Vitis vinifera Reactive Intermediate Deaminase A, chloroplastic (VITISV_026634)

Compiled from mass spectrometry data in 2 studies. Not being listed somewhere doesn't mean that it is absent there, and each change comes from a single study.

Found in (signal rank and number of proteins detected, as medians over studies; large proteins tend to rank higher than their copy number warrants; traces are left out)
- leaf; no. 420 of 2900 (1 study)
- leaf (Vitis vinifera with Grapevine red blotch virus); no. 480 of 3000 (1 study)
- berry skin (Vitis vinifera with Vitis berlandieri with Vitis riparia); no. 700 of 1000 (1 study)
- young leaf; no. 1100 of 2400 (1 study)
- young leaf (Vitis vinifera with Grapevine red blotch virus); no. 1300 of 2400 (1 study)
- leaf petiole (Vitis vinifera with Grapevine red blotch virus); no. 2200 of 4000 (1 study)
- leaf petiole; no. 2300 of 3900 (1 study)